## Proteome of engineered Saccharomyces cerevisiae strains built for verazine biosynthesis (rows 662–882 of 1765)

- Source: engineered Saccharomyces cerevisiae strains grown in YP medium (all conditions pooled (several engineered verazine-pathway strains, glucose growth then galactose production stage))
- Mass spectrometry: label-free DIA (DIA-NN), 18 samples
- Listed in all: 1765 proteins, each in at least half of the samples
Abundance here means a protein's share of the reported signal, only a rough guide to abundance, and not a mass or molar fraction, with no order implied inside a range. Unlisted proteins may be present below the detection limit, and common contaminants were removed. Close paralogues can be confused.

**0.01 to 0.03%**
gene	description
AAP1	Alanine/arginine aminopeptidase
AFG1	Protein AFG1
AIM2	Protein AIM2
AIM24	Altered inheritance of mitochondria protein 24, mitochondrial
AIM45	Probable electron transfer flavoprotein subunit alpha, mitochondrial
ALD3	Aldehyde dehydrogenase [NAD(P)+] 2
APA1	Protein APA1
APT1	Adenine phosphoribosyltransferase 1
ARC15	Actin-related protein 2/3 complex subunit 5
ARC35	Actin-related protein 2/3 complex subunit 2
ARD1	N-terminal acetyltransferase A complex catalytic subunit ARD1
ARF2	ADP-ribosylation factor 2
ARG5,6	Protein ARG5,6, mitochondrial
ARG7	Arginine biosynthesis bifunctional protein ArgJ, mitochondrial
ARO2	Chorismate synthase ARO2
ARP9	Actin-like protein ARP9
ATP14	ATP synthase subunit H, mitochondrial
ATP15	ATP synthase subunit epsilon, mitochondrial
ATP17	ATP synthase subunit f, mitochondrial
ATP20	ATP synthase subunit g, mitochondrial
BNA5	Kynureninase
CAJ1	Protein CAJ1
CBP3	Protein CBP3, mitochondrial
CBR1	NADH-cytochrome b5 reductase 1
CDC28	Cyclin-dependent kinase 1
CDC3	Cell division control protein 3
CHS5	Chitin biosynthesis protein CHS5
CIR2	Probable electron transfer flavoprotein-ubiquinone oxidoreductase, mitochondrial
CKI1	Choline kinase
CPR5	Peptidyl-prolyl cis-trans isomerase D
CRC1	Mitochondrial carnitine carrier
CYB5	Cytochrome b5
CYM1	Presequence protease, mitochondrial
DEF1	RNA polymerase II degradation factor 1
DLD2	D-2-hydroxyglutarate--pyruvate transhydrogenase DLD2
DPL1	Sphingosine-1-phosphate lyase
DSK2	Ubiquitin domain-containing protein DSK2
ECM4	Glutathione S-transferase omega-like 2
EHT1	Medium-chain fatty acid ethyl ester synthase/esterase 2
EMP24	Endosomal protein P24B
ERB1	Ribosome biogenesis protein ERB1
ERG1	Squalene epoxidase ERG1
ERG11	Lanosterol 14-alpha demethylase CYP51
ERR1/ERR2/ERR3	Enolase-related protein 1
ERV25	Endoplasmic reticulum vesicle protein 25
EXG1	Glucan 1,3-beta-glucosidase I/II
FES1	Hsp70 nucleotide exchange factor FES1
FIS1	Mitochondrial fission 1 protein
FMP10	Uncharacterized mitochondrial membrane protein FMP10
FMP45	SUR7 family protein FMP45
FRA1	Putative Xaa-Pro aminopeptidase FRA1
FRD1	Fumarate reductase 1
GAD1	Glutamate decarboxylase
GAR1	H/ACA ribonucleoprotein complex subunit GAR1
GAS3	Probable 1,3-beta-glucanosyltransferase GAS3
GAS5	1,3-beta-glucanosyltransferase GAS5
GET3	ATPase GET3
GGC1	Mitochondrial GTP/GDP carrier protein 1
GLC8	Protein GLC8
GPA2	Guanine nucleotide-binding protein alpha-2 subunit
GPT2	Glycerol-3-phosphate O-acyltransferase 2
GRX5	Monothiol glutaredoxin-5, mitochondrial
GSC2	1,3-beta-glucan synthase component GSC2
GSH2	Glutathione synthetase GSH2
HCR1	Eukaryotic translation initiation factor 3 subunit J
HIS1	ATP phosphoribosyltransferase
HIS7	Imidazole glycerol phosphate synthase hisHF
HMO1	High mobility group protein 1
HOM3	Aspartokinase
HPT1	Hypoxanthine-guanine phosphoribosyltransferase
HXT6	High-affinity hexose transporter HXT6
ICL2	Mitochondrial 2-methylisocitrate lyase ICL2
LHP1	La protein homolog
LYS1	Saccharopine dehydrogenase [NAD(+), L-lysine-forming]
LYS4	Homoaconitase, mitochondrial
MAK21	Ribosome biogenesis protein MAK21
MAS2	Mitochondrial-processing peptidase subunit alpha
MDM38	Mitochondrial distribution and morphology protein 38
MEF1	Elongation factor G, mitochondrial
MET17	Homocysteine/cysteine synthase
MGE1	GrpE protein homolog, mitochondrial
MGM1	Dynamin-like GTPase MGM1, mitochondrial
MHO1	MEMO1 family protein MHO1
MIS1	C-1-tetrahydrofolate synthase, mitochondrial
MSC7	Putative aldehyde dehydrogenase-like protein YHR039C
MSS116	ATP-dependent RNA helicase MSS116, mitochondrial
MSS51	Protein MSS51, mitochondrial
MTC1	Maintenance of telomere capping protein 1
NCL1	Multisite-specific tRNA:(cytosine-C(5))-methyltransferase
NDE2	External NADH-ubiquinone oxidoreductase 2, mitochondrial
NFU1	NifU-like protein, mitochondrial
NIT3	Omega-amidase NIT3
NNR2	ATP-dependent (S)-NAD(P)H-hydrate dehydratase
NPL4	Nuclear protein localization protein 4
NPT1	Nicotinate phosphoribosyltransferase
NSP1	Nucleoporin NSP1
NTH1	Cytosolic neutral trehalase
NUG1	Nuclear GTP-binding protein NUG1
NUP2	Nucleoporin NUP2
ODC1	Mitochondrial 2-oxodicarboxylate carrier 1
PAN1	Actin cytoskeleton-regulatory complex protein PAN1
PBR1	Uncharacterized oxidoreductase YNL181W
PDX3	Pyridoxamine 5'-phosphate oxidase
PEX11	Peroxisomal membrane protein PMP27
PFY1	Profilin
PHM7	Phosphate metabolism protein 7
PHO86	Inorganic phosphate transporter PHO86
PHO88	SRP-independent targeting protein 3
PLB1	Lysophospholipase 1
PMC1	Calcium-transporting ATPase 2
PMT2	Dolichyl-phosphate-mannose--protein mannosyltransferase 2
POL30	Proliferating cell nuclear antigen
PRC1	Carboxypeptidase Y
PRD1	Saccharolysin
PRE1	Proteasome subunit beta type-4
PRE2	Proteasome subunit beta type-5
PRE4	Proteasome subunit beta type-7
PRE7	Proteasome subunit beta type-6
PRE8	Proteasome subunit alpha type-2
PRS3	Ribose-phosphate pyrophosphokinase 3
PRS5	Ribose-phosphate pyrophosphokinase 5
PST1	Cell wall mannoprotein PST1
PTC3	Protein phosphatase 2C homolog 3
PUB1	Nuclear and cytoplasmic polyadenylated RNA-binding protein PUB1
PYP1	Polyol phosphate phosphatase PYP1
QCR10	Cytochrome b-c1 complex subunit 10, mitochondrial
QCR8	Cytochrome b-c1 complex subunit 8, mitochondrial
RAD23	UV excision repair protein RAD23
RCN2	Regulator of calcineurin 2
RDI1	Rho GDP-dissociation inhibitor
RFA1	Replication factor A protein 1
RGI2	Respiratory growth induced protein 2
RIB3	3,4-dihydroxy-2-butanone 4-phosphate synthase
RIM1	Single-stranded DNA-binding protein RIM1, mitochondrial
RKI1	Ribose-5-phosphate isomerase
RPA190	DNA-directed RNA polymerase I subunit RPA190
RPL22A	Large ribosomal subunit protein eL22A
RPL39	Large ribosomal subunit protein eL39
RPL43A/RPL43B	Large ribosomal subunit protein eL43A
RPP1B	Large ribosomal subunit protein P1B
RRF1	Ribosome-recycling factor, mitochondrial
RSP5	E3 ubiquitin-protein ligase RSP5
RTG2	Retrograde regulation protein 2
RVS161	Reduced viability upon starvation protein 161
RVS167	Reduced viability upon starvation protein 167
SAM1	S-adenosylmethionine synthase 1
SDH4	Succinate dehydrogenase [ubiquinone] cytochrome b small subunit, mitochondrial
SDS22	Protein phosphatase 1 regulatory subunit SDS22
SDS24	Protein SDS24
SEC17	Alpha-soluble NSF attachment protein
SEC18	Vesicular-fusion protein SEC18
SEC61	Protein transport protein SEC61
SFA1	S-(hydroxymethyl)glutathione dehydrogenase
SFM1	Protein arginine N-methyltransferase SFM1
SHB17	Sedoheptulose 1,7-bisphosphatase
SIP18	Protein SIP18
SKP1	Suppressor of kinetochore protein 1
SNF7	Vacuolar-sorting protein SNF7
SNU13	13 kDa ribonucleoprotein-associated protein
SNZ1	Pyridoxal 5'-phosphate synthase subunit SNZ1
SOL3	6-phosphogluconolactonase 3
SOL4	6-phosphogluconolactonase 4
SPF1	Endoplasmic reticulum transmembrane helix translocase
SPG1	Stationary phase gene 1 protein
SPS19	Peroxisomal 2,4-dienoyl-CoA reductase SPS19 [(3E)-enoyl-CoA-producing]
SPT6	Transcription elongation factor SPT6
SRP1	Importin subunit alpha
SRV2	Adenylyl cyclase-associated protein
SRY1	L-threo-3-hydroxyaspartate ammonia-lyase
SSQ1	Iron-sulfur cluster biogenesis chaperone, mitochondrial
STE24	CAAX prenyl protease 1
STO1	Nuclear cap-binding protein complex subunit 1
SUI1	Eukaryotic translation initiation factor eIF-1
SUI3	Eukaryotic translation initiation factor 2 subunit beta
SYP1	Suppressor of yeast profilin deletion
TCB1	Tricalbin-1
TDA10	Probable ATP-dependent kinase TDA10
TDA3	Putative oxidoreductase TDA3
THR1	Homoserine kinase
TIF6	Eukaryotic translation initiation factor 6
TIM44	Mitochondrial import inner membrane translocase subunit TIM44
TIM50	Mitochondrial import inner membrane translocase subunit TIM50
TMA10	Translation machinery-associated protein 10
TMA20	Translation machinery-associated protein 20
TOM20	Mitochondrial import receptor subunit TOM20
TPD3	Protein phosphatase PP2A regulatory subunit A
TPM2	Tropomyosin-2
TPS3	Trehalose synthase complex regulatory subunit TPS3
TRP2	Anthranilate synthase component 1
TRR1	Thioredoxin reductase 1
TRX3	Thioredoxin-3, mitochondrial
TWF1	Twinfilin-1
UBC1	Ubiquitin-conjugating enzyme E2 1
UBP15	Ubiquitin carboxyl-terminal hydrolase 15
UBP6	Ubiquitin carboxyl-terminal hydrolase 6
URA4	Dihydroorotase
URA5	Orotate phosphoribosyltransferase 1
URA6	Uridylate kinase
VAC8	Vacuolar protein 8
VMA10	V-type proton ATPase subunit G
VPS21	Vacuolar protein sorting-associated protein 21
VTC4	Vacuolar transporter chaperone complex subunit 4
WRS1	Tryptophan--tRNA ligase, cytoplasmic
XRN1	5'-3' exoribonuclease 1
YBR056W	Uncharacterized glycosyl hydrolase YBR056W
YBT1	ATP-dependent bile acid permease
YER156C	MYG1 protein YER156C
YET3	Endoplasmic reticulum transmembrane protein 3
YGR127W	Uncharacterized protein YGR127W
YJR096W	Uncharacterized oxidoreductase YJR096W
YKL107W	Uncharacterized oxidoreductase YKL107W
YME1	Mitochondrial inner membrane i-AAA protease supercomplex subunit YME1
YML6	Large ribosomal subunit protein uL4m
YMR090W	UPF0659 protein YMR090W
YNL115C	Uncharacterized vacuolar membrane protein YNL115C
YNL194C	Uncharacterized plasma membrane protein YNL194C
YNL195C	Uncharacterized protein YNL195C
YPT32	GTP-binding protein YPT32/YPT11
YPT7	Ypt/Rab-type GTPase YPT7
YRB1	Ran-specific GTPase-activating protein 1
YRO2	Protein YRO2